APZ42_029340 (Protein unc-45 homolog B), Daphnia magna

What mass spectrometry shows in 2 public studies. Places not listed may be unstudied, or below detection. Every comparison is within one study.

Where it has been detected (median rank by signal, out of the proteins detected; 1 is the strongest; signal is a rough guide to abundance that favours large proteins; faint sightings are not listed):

- whole organism  no. 1500 of 2300 (1 study)
- gut  no. 2400 of 5000 (1 study)
- whole body  no. 2500 of 4400 (1 study)